# lmnb2 (Lamin-B2) in Xenopus tropicalis

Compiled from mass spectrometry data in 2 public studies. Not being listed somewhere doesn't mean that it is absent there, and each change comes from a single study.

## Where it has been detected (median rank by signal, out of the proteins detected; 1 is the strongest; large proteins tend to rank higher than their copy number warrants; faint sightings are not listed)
- stratum corneum  rank 49 of 290 (1 study)
- toe tip with claw  rank 230 of 2100 (1 study)
- toe tip  rank 290 of 2300 (1 study)
- back skin  rank 550 of 2100 (1 study)

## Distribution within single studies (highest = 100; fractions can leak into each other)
- toe tip with claw 100, toe tip 59, back skin 24

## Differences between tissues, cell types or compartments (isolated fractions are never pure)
- clawless outer toe tips vs back skin, in Xenopus tropicalis: 1.8x higher (n=3)
- clawed inner toe tips vs back skin, in Xenopus tropicalis: 3.6x higher (n=3)